# TG 18:2_18:3_18:0

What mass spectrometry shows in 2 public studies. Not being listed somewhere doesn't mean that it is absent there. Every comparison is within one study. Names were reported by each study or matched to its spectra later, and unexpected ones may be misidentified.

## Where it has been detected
• blood plasma (Homo sapiens) [1 study]
• lung (Mus musculus) [1 study]
• lung (Mus musculus with Mycobacterium tuberculosis) [1 study]

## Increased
• blood plasma of adult human donors | diabetic kidney disease vs healthy control | 1.8× (n=15)

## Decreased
• lung of adult female BALB/c mice | 12 weeks after Mycobacterium tuberculosis infection vs uninfected | 2.5× (n=5)